**Macaca fascicularis CUL1 Cullin 1**

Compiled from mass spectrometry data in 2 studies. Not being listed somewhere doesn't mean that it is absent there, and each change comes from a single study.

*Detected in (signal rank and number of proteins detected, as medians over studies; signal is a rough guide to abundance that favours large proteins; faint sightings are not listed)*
- cerebral cortex: no. 1300 of 5300 (1 study)
- spinal cord: no. 1500 of 5200 (1 study)
- liver: no. 2600 of 4300 (1 study)